Title: NBAS (NBAS subunit of NRZ tethering complex), Bos taurus

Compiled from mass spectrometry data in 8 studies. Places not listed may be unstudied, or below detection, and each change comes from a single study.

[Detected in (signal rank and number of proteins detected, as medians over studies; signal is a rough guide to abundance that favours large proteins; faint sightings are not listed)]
• arcuate nucleus | #1000 of 4300 (1 study)
• anterior pituitary | #1000 of 3800 (1 study)
• kidney | #1500 of 5200 (1 study)
• embryo | #940 of 1700 (1 study)
• 4-6 cell embryo | #1100 of 1600 (1 study)
• myoblasts | #2200 of 4800 (1 study)
• granulosa cells | #2400 of 4100 (1 study)
• testis | #2600 of 4400 (1 study)